fimG, Protein FimG, Escherichia coli [P08190]

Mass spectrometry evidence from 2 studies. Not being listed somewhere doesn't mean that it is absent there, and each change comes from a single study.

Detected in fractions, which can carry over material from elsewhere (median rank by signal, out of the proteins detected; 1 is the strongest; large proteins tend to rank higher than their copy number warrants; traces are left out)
cultured cells, extracellular vesicles	#160 of 750 (1 study)

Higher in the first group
tolC ybjP double deletion vs wild type, exponential phase, in Escherichia coli BW25113 cells grown in Mueller Hinton broth, exponential phase: quantified only in ΔtolC ΔybjP exponential (n=3)
tolC ybjP double deletion vs wild type, stationary phase, in Escherichia coli BW25113 cells grown in Mueller Hinton broth, stationary phase: quantified only in ΔtolC ΔybjP stationary (n=3)

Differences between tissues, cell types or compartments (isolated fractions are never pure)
outer membrane vesicles vs parent whole bacteria, in Escherichia coli cultured cells: quantified only in OMVs (n=3)